# Dmel\CG6656 (GH19849p), Drosophila melanogaster

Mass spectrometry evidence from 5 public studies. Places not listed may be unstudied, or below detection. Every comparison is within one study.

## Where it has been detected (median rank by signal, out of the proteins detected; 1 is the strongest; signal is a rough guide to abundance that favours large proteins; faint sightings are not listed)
larva; #3000 of 5100 (2 studies, 2700 to 3400)
head; #3200 of 5800 (2 studies, 3100 to 3400)
prepupa; #3600 of 6900 (1 study)

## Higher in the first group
POLγ exonuclease-deficient mtDNA mutator vs tamas wild-type control — fat body of third instar Drosophila melanogaster larvae — 5x (n=4)
salm knockdown vs wild type — indirect flight muscles of adult Drosophila melanogaster — 2.2x (n=2)

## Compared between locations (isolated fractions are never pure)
jump muscle vs flight muscle — Drosophila melanogaster — 4.5x higher (n=2)